## RUB1 – Ubiquitin-NEDD8-like protein RUB1, Arabidopsis thaliana [Q9SHE7]

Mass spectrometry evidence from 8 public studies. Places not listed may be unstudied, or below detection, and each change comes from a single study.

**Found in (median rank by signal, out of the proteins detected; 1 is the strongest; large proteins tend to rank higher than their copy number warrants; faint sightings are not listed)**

- seed | #120 of 7800 (1 study)
- leaf epidermis | #170 of 3700 (1 study)
- leaf epidermis (Arabidopsis thaliana with Fusarium graminearum) | #190 of 3600 (1 study)
- seedling (Arabidopsis thaliana with Actinacidiphila cocklensis) | #310 of 2400 (1 study)
- seedling (Arabidopsis thaliana with Actinacidiphila bryophytorum) | #350 of 2400 (1 study)
- whole plant | #1600 of 7700 (2 studies, 1500 to 1800)

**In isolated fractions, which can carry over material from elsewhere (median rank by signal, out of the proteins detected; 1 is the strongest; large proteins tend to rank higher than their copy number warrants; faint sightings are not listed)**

- leaf, apoplastic fluid | #56 of 1300 (1 study)

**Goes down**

- cold acclimation vs non-acclimated — apoplastic cell wall-associated proteins extracted with CaCl2 from rosettes of Arabidopsis thaliana accession Col-0 — 1.5-fold (n=4)

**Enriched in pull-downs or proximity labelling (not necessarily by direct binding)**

- VRN1-FLAG line #37 IP vs IP in wild type without the transgene — anti-FLAG immunoprecipitates from crosslinked nuclei of Arabidopsis thaliana seedlings — 17-fold (n=2)